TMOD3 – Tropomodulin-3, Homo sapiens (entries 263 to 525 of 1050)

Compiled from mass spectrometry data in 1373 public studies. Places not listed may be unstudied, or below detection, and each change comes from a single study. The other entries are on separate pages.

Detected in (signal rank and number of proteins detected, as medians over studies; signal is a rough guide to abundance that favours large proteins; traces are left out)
U251 cells [rank 930 of 5400 (3 studies, 600 to 1300)]
MFM223 and MDA-MB-231 cells [rank 1100 of 6900 (1 study)]
tonsil [rank 760 of 3600 (2 studies, 470 to 1000)]
PANC-1 and stellate cell co-culture [rank 590 of 2200 (1 study)]
U1 cells (Homo sapiens with Human immunodeficiency virus 1) [rank 1000 of 6400 (1 study)]
Flp-In 293 cells [rank 1100 of 7700 (1 study)]
brainstem organoids [rank 700 of 3000 (1 study)]
colon goblet cells [rank 1000 of 6800 (1 study)]
Tig120 fibroblasts [rank 750 of 3500 (1 study)]
dermal fibroblasts [rank 960 of 5700 (9 studies, middle half 800 to 1600)]
ovarian clear cell carcinoma cells [rank 1000 of 6100 (1 study)]
DLD-1 cells [rank 830 of 4200 (8 studies, middle half 740 to 970)]
HFF-1 cells (Homo sapiens with Human betaherpesvirus 5) [rank 910 of 5100 (1 study)]
induced regulatory T cells [rank 760 of 3500 (1 study)]
MDA-MB-231-LM2 cells [rank 960 of 5600 (1 study)]
PLB-985 cells [rank 990 of 5900 (1 study)]
pancreatic neuroendocrine neoplasm [rank 1100 of 7000 (1 study)]
VL-17A cells [rank 1000 of 6100 (1 study)]
KMS-34 cells [rank 880 of 4700 (1 study)]
osteoblasts [rank 1100 of 7100 (1 study)]
thymus [rank 720 of 3100 (1 study)]
OCI-AML5 cells [rank 1000 of 5900 (1 study)]
lung [rank 700 of 2900 (10 studies, middle half 540 to 890)]
keratinocytes [rank 820 of 4000 (5 studies, 380 to 1300)]
LS180 cells [rank 1400 of 11000 (1 study)]
jejunal enterocytes [rank 1000 of 6200 (1 study)]
SQ20B cells [rank 750 of 3200 (1 study)]
ML-2 cells [rank 1000 of 5800 (1 study)]
gingival crevicular fluid (Homo sapiens with microbial community) [rank 650 of 2500 (1 study)]
RPMI-8226 cells [rank 920 of 4900 (3 studies, 520 to 1300)]
H441 cells [rank 1200 of 7600 (3 studies, 1000 to 1400)]
MCF-7 cells [rank 860 of 4200 (33 studies, middle half 710 to 1200)]
MM.1S cells [rank 1000 of 5600 (8 studies, middle half 790 to 1300)]
AML cells [rank 1000 of 6000 (3 studies, 780 to 1100)]
urothelial cells [rank 1200 of 7500 (1 study)]
AMO-1 cells [rank 840 of 3900 (2 studies, 730 to 940)]
honeycomb cyst airway [rank 800 of 3500 (1 study)]
iPSC-derived endothelial cells [rank 1100 of 6700 (1 study)]
CD8+ CAR-T cells [rank 1100 of 6400 (1 study)]
Huh7 cells (Homo sapiens with Poliovirus) [rank 570 of 1800 (1 study)]
astrocytes [rank 850 of 4000 (3 studies, 670 to 920)]
HCT116 cells [rank 1000 of 5400 (31 studies, middle half 830 to 1200)]
MM6 cells [rank 1000 of 5900 (1 study)]
colon mucosa [rank 830 of 3700 (4 studies, 560 to 940)]
PNT1A cells [rank 990 of 5300 (1 study)]
T-ALL cells [rank 1200 of 7500 (1 study)]
HFF-1 cells [rank 940 of 4700 (4 studies, 720 to 970)]
trophoblast stem cells [rank 990 of 5200 (2 studies, 520 to 1400)]
COR-L24 cells [rank 1300 of 8500 (1 study)]
limbal epithelial stem cells [rank 880 of 4100 (1 study)]
SNU-423 cells [rank 1100 of 6600 (1 study)]
AGS cells [rank 1000 of 5300 (3 studies, 920 to 1200)]
EOL-1 cells [rank 1100 of 5900 (1 study)]
CFPAC-1 cells [rank 660 of 2300 (1 study)]
KG-1 cells [rank 1100 of 6000 (1 study)]
prostate cancer cells [rank 1300 of 8400 (2 studies, 1200 to 1400)]
THP-1 macrophages (Homo sapiens with Vaccinia virus) [rank 1200 of 7200 (1 study)]
induced pluripotent stem cells [rank 1200 of 7200 (19 studies, middle half 1100 to 1500)]
hCMEC/D3 cells [rank 1000 of 5500 (2 studies, 810 to 1300)]
MEL202 R625G-DEG cells [rank 1200 of 7900 (1 study)]
MDA-MB-231 cells [rank 900 of 4200 (39 studies, middle half 720 to 1200)]
urothelial cells (Homo sapiens with BK polyomavirus) [rank 1200 of 7500 (1 study)]
SUM159PT cells [rank 1000 of 5600 (6 studies, 530 to 1400)]
Ewing sarcoma xenograft tumors (Homo sapiens with Mus musculus) [rank 1100 of 5600 (1 study)]
PL-21 cells [rank 1100 of 5700 (1 study)]
Huh7 cells (Homo sapiens with MERS coronavirus) [rank 1200 of 6900 (1 study)]
HaCaT cells [rank 710 of 2500 (9 studies, middle half 590 to 830)]
dental pulp [rank 420 of 870 (1 study)]
CaOV3 cells [rank 1000 of 5000 (1 study)]
NIH:OVCAR-3 cells [rank 1000 of 4900 (1 study)]
lung tumor [rank 980 of 4700 (5 studies, 800 to 1500)]
JSQ-3 cells [rank 820 of 3300 (1 study)]
Huh7 cells [rank 1200 of 6900 (13 studies, middle half 1000 to 1200)]
BJ fibroblasts [rank 720 of 2500 (1 study)]
KURAMOCHI cells [rank 1000 of 5100 (1 study)]
Huh7 cells (Homo sapiens with SARS coronavirus) [rank 1200 of 6500 (1 study)]
H1792 cells [rank 770 of 2900 (1 study)]
MCF10A cells [rank 840 of 3400 (11 studies, middle half 640 to 970)]
BLM cells [rank 1300 of 7700 (1 study)]
U-87 MG cells [rank 1200 of 7400 (3 studies, 1100 to 1600)]
jejunal mucosa [rank 1200 of 6400 (1 study)]
low-density neutrophils [rank 820 of 3200 (1 study)]
jejunal enteroids [rank 1200 of 6700 (1 study)]
NB4 cells [rank 1000 of 4900 (2 studies, 950 to 1100)]
RS4;11 cells [rank 1100 of 5800 (1 study)]
SEM cells [rank 1300 of 8100 (1 study)]
LM3 cells [rank 1100 of 5300 (1 study)]
subcutaneous adipose tissue [rank 910 of 3900 (3 studies, 890 to 1000)]
menstrual blood-derived mesenchymal stem cells [rank 520 of 1300 (1 study)]
pleura [rank 1100 of 5500 (1 study)]
CD8+ T cells [rank 710 of 2400 (4 studies, 580 to 1000)]
OVCAR-8 cells [rank 950 of 4100 (2 studies, 920 to 980)]
breast [rank 960 of 4200 (4 studies, 850 to 1300)]
LP-1 cells [rank 1300 of 8100 (1 study)]
pancreatic tumor stroma [rank 650 of 1900 (1 study)]
OE33 cells [rank 1000 of 4600 (2 studies, 840 to 1200)]
RC-K8 cells [rank 1300 of 7800 (1 study)]
OECM-1 cells [rank 1200 of 6700 (1 study)]
MV4-11 cells [rank 1200 of 6300 (6 studies, 890 to 1700)]
ovarian tumor [rank 1300 of 7300 (3 studies, 1100 to 2800)]
bone marrow mesenchymal stem cells [rank 940 of 4000 (3 studies, 420 to 1200)]
MOLT-4 cells [rank 1100 of 5600 (2 studies, 1100 to 1200)]
cancer cell lines [rank 1200 of 6900 (2 studies, 860 to 1600)]
BT-549 cells [rank 1100 of 5900 (4 studies, 970 to 1900)]
melanoma tumor [rank 780 of 2700 (1 study)]
skeletal muscle myotubes [rank 880 of 3400 (2 studies, 840 to 910)]
vagina (microbial community with Homo sapiens) [rank 340 of 520 (1 study)]
teratoma [rank 880 of 3400 (1 study)]
cultured cancer cells [rank 1400 of 8300 (1 study)]
293T cells [rank 1300 of 7600 (1 study)]
peripheral blood AML blasts [rank 1100 of 5500 (1 study)]
293T cells (Homo sapiens with Severe acute respiratory syndrome coronavirus 2) [rank 1300 of 7600 (1 study)]
tear fluid and conjunctival cells [rank 500 of 1100 (1 study)]
Capan-2 cells [rank 910 of 3700 (2 studies, 660 to 1200)]
craniopharyngioma [rank 910 of 3600 (1 study)]
H1975 cells [rank 830 of 3000 (1 study)]
lymphoma cell lines [rank 1400 of 9100 (1 study)]
A375 cells [rank 1100 of 5600 (14 studies, middle half 1000 to 1400)]
THP-1 macrophages [rank 1100 of 4800 (10 studies, middle half 710 to 1100)]
PSN1 cells [rank 1400 of 8900 (1 study)]
cartilage chondrocytes [rank 850 of 3100 (1 study)]
liver metastasis [rank 1300 of 7000 (1 study)]
HAP1 cells [rank 1300 of 7100 (11 studies, middle half 1200 to 1600)]
meningioma [rank 610 of 1600 (2 studies, 370 to 860)]
bronchoalveolar lavage fluid [rank 670 of 1900 (4 studies, 410 to 1400)]
colon [rank 1000 of 4400 (7 studies, 420 to 2900)]
U2OS cells [rank 1100 of 5000 (17 studies, middle half 920 to 1400)]
HFFF2 cells (Homo sapiens with Human betaherpesvirus 5) [rank 1300 of 6800 (1 study)]
GSC456 glioblastoma stem cells [rank 1300 of 7000 (1 study)]
iPS cells [rank 960 of 3800 (4 studies, 680 to 1400)]
DKFZ-BT66 cells [rank 1200 of 5700 (1 study)]
AML blasts [rank 1200 of 5800 (2 studies, 920 to 1400)]
saliva [rank 490 of 970 (4 studies, 450 to 700)]
urinary bladder [rank 870 of 3100 (2 studies, 530 to 1200)]
KM12 cells [rank 1200 of 5500 (2 studies, 1100 to 1200)]
kidney [rank 870 of 3100 (8 studies, middle half 550 to 1000)]
SET-2 cells [rank 1200 of 5900 (1 study)]
cardiac fibroblasts [rank 890 of 3200 (2 studies, 680 to 1100)]
SK-MEL-147 cells [rank 1400 of 8000 (1 study)]
THP-1 cells (Homo sapiens with Mycobacterium marinum) [rank 870 of 3100 (1 study)]
SCC13 cells [rank 1000 of 4400 (1 study)]
A431/CCKBR cells [rank 940 of 3500 (1 study)]
dermis [rank 670 of 1800 (2 studies, 380 to 960)]
QH cells [rank 940 of 3500 (1 study)]
MDA-MB-468 cells [rank 1200 of 5600 (5 studies, 900 to 1400)]
osteosarcoma cells [rank 1300 of 7100 (1 study)]
HMy2.C1R cells [rank 1400 of 7700 (1 study)]
JeKo-1 cells [rank 1200 of 5500 (1 study)]
THP-1 cells (Homo sapiens with Semliki Forest virus) [rank 1100 of 4900 (1 study)]
MCF7-TR cells [rank 570 of 1300 (1 study)]
stratum corneum [rank 950 of 3500 (1 study)]
SIG-M5 cells [rank 1200 of 5800 (1 study)]
small airway [rank 820 of 2600 (1 study)]
PC-3 cells [rank 1200 of 5800 (10 studies, middle half 1100 to 1500)]
testicular peritubular cells [rank 820 of 2600 (2 studies, 770 to 860)]
pericytes [rank 1300 of 6500 (1 study)]
OVCAR-3 cells [rank 1400 of 7300 (3 studies, 580 to 1600)]
Jurkat cells [rank 1300 of 6000 (16 studies, middle half 1100 to 1400)]
thyroid gland [rank 1000 of 4100 (2 studies, 900 to 1200)]
VM-Cub-1 cells [rank 800 of 2400 (1 study)]
iPSC-derived macrophages [rank 1100 of 4500 (4 studies, 1000 to 1600)]
CD34+ bone marrow cells [rank 1000 of 4100 (1 study)]
tear fluid [rank 900 of 3000 (5 studies, 450 to 1000)]
MOLM-13 cells [rank 1100 of 4800 (4 studies, 780 to 1400)]
NCI-H1975 cells [rank 1200 of 5500 (2 studies, 1100 to 1400)]
Ramos cells [rank 1200 of 5500 (4 studies, 850 to 1600)]
brain organoids (Homo sapiens with Oropouche virus) [rank 1200 of 5200 (1 study)]
TT cells [rank 1500 of 8100 (1 study)]
NCI-H1650 cells [rank 960 of 3300 (1 study)]
ascending colon [rank 790 of 2300 (1 study)]
alveoli [rank 620 of 1400 (1 study)]
microglia [rank 1400 of 7200 (1 study)]
IMR-90 cells [rank 1400 of 7500 (1 study)]
iris [rank 880 of 2800 (1 study)]
NCH82 cells [rank 850 of 2600 (1 study)]
lymph node perfusate [rank 640 of 1500 (1 study)]
ocular surface [rank 670 of 1600 (1 study)]
SW48 cells [rank 980 of 3400 (1 study)]
MelJuSo cells [rank 1200 of 5000 (2 studies)]
SK-N-SH cells [rank 970 of 3300 (1 study)]
naive pluripotent stem cells [rank 1100 of 4300 (1 study)]
HPAF-II cells [rank 1000 of 3800 (2 studies, 710 to 1400)]
UT-7 cells [rank 1300 of 5900 (1 study)]
bladder cancer cell lines [rank 1200 of 4900 (1 study)]
myotubes [rank 850 of 2500 (3 studies, 810 to 980)]
HPDE cells [rank 850 of 2500 (1 study)]
renal proximal tubular epithelial cells [rank 1500 of 7500 (1 study)]
stem cell-derived islets [rank 1200 of 4700 (1 study)]
SCC61 cells [rank 980 of 3300 (1 study)]
THP-1 cells [rank 1100 of 4400 (17 studies, middle half 780 to 1300)]
HEL92.1.7 cells [rank 1300 of 5800 (1 study)]
breast tumor [rank 1100 of 4100 (7 studies, 890 to 1500)]
hematopoietic stem cells [rank 1000 of 3500 (1 study)]
T24 cells [rank 940 of 3000 (3 studies, 630 to 1100)]
Hs 766T cells [rank 890 of 2700 (1 study)]
renal proximal tubular epithelial cells (Homo sapiens with BK polyomavirus) [rank 1500 of 7500 (1 study)]
HCT-15 cells [rank 1300 of 5900 (2 studies, 490 to 2100)]
SK-N-SH cells (Homo sapiens with Japanese encephalitis virus) [rank 980 of 3200 (1 study)]
Ewing sarcoma cells [rank 1500 of 7300 (1 study)]
iPSC-derived cardiomyocytes [rank 1400 of 6400 (4 studies, 990 to 3100)]
KBM-7 cells [rank 1500 of 7500 (1 study)]
BT-474 cells [rank 1300 of 5800 (4 studies, 1100 to 1500)]
OCI-AML3 cells [rank 1100 of 4300 (3 studies, 250 to 1700)]
iPSC-derived neuronal cells [rank 1500 of 7600 (1 study)]
glioblastoma cells [rank 1400 of 6800 (4 studies, 1100 to 2700)]
iPSC-derived neural cells [rank 1600 of 8300 (1 study)]
SK-N-SH cells (Homo sapiens with West Nile virus) [rank 990 of 3200 (1 study)]
22Rv1 cells [rank 1300 of 5100 (8 studies, middle half 1000 to 1600)]
BxPC-3 cells [rank 1000 of 3300 (3 studies, 740 to 1000)]
foreskin fibroblasts [rank 960 of 3000 (3 studies, 940 to 1100)]
macrophages [rank 1100 of 3900 (1 study)]
monocytes (Homo sapiens with Zika virus) [rank 940 of 2800 (1 study)]
HepAD38 cells [rank 1200 of 4400 (1 study)]
Kasumi-1 cells [rank 1200 of 4500 (3 studies, 1100 to 1500)]
pluripotent stem cell-derived neurons [rank 1100 of 4100 (1 study)]
iPSC-derived podocytes [rank 1000 of 3400 (1 study)]
ES-2 cells [rank 1200 of 4800 (1 study)]
SeAx cells [rank 1000 of 3500 (1 study)]
cerebral organoids [rank 1400 of 6100 (7 studies, 700 to 1700)]
Patu-T cells [rank 930 of 2800 (1 study)]
H9 embryonic stem cells [rank 1200 of 4600 (1 study)]
SW620 cells [rank 1300 of 5000 (6 studies, 930 to 1700)]
bone marrow leukemic blasts [rank 830 of 2200 (1 study)]
neural progenitor cells [rank 1400 of 5700 (5 studies, 820 to 1400)]
HFF-1 cells (Homo sapiens with Monkeypox virus) [rank 990 of 3000 (1 study)]
embryoid bodies [rank 1500 of 7200 (1 study)]
SK-BR-3 cells [rank 1300 of 5600 (3 studies, 670 to 1400)]
ME-1 cells [rank 1400 of 5800 (1 study)]
glioma stem cells [rank 1500 of 7000 (3 studies, 1200 to 2200)]
neural stem cells [rank 1700 of 8400 (2 studies, 1500 to 1800)]
HPNE cells [rank 1300 of 4900 (1 study)]
SK-MEL-28 cells [rank 1500 of 7000 (2 studies, 1300 to 1700)]
BT12 cells [rank 880 of 2400 (1 study)]
CHLA-266 cells [rank 950 of 2700 (1 study)]
exocrine pancreas [rank 1400 of 5800 (2 studies, 1300 to 1500)]
kidney cortex [rank 1300 of 4600 (2 studies, 730 to 1800)]
inner annulus fibrosus [rank 570 of 970 (1 study)]
ReN-derived astrocytes [rank 890 of 2300 (1 study)]
pancreatic stellate cells [rank 950 of 2600 (2 studies, 590 to 1300)]
bile duct [rank 1300 of 4600 (1 study)]
neuroepithelial stem cells [rank 1100 of 3200 (1 study)]
granulosa cells [rank 1200 of 4000 (4 studies, 720 to 1600)]
SD-1 cells [rank 1400 of 5700 (1 study)]
JHOC-5 cells [rank 1500 of 6900 (2 studies, 1300 to 1800)]
acute myeloid leukemia cells [rank 1200 of 4300 (1 study)]
telencephalic organoids [rank 1400 of 5900 (1 study)]
retinal pigment epithelium [rank 1600 of 7100 (1 study)]
UMRC-2 cells [rank 920 of 2400 (1 study)]
T-REx-293 cells [rank 1600 of 7100 (2 studies, 1500 to 1700)]
naive B cells [rank 1100 of 3300 (2 studies, 910 to 1200)]
HT-1080 cells [rank 1300 of 5000 (5 studies, 840 to 1800)]
NCM460 cells [rank 690 of 1300 (1 study)]
prostate cancer organoids [rank 1600 of 7100 (1 study)]
melanoma [rank 1600 of 7300 (3 studies, 850 to 1600)]
intrahepatic cholangiocarcinoma cell lines [rank 980 of 2700 (1 study)]
patient-derived tumoroids [rank 1500 of 6600 (1 study)]
bone marrow stromal cells [rank 1000 of 2800 (2 studies, 960 to 1100)]
LN-229 cells [rank 840 of 2000 (2 studies, 470 to 1200)]
HCCLM3 cells [rank 1500 of 5800 (1 study)]
HLE-B3 cells [rank 1300 of 4600 (1 study)]
pancreatic ductal adenocarcinoma cells [rank 720 of 1400 (1 study)]
colorectal tumor [rank 1200 of 4000 (5 studies, 730 to 3500)]
mammary epithelial and breast cancer cell lines [rank 1300 of 4300 (1 study)]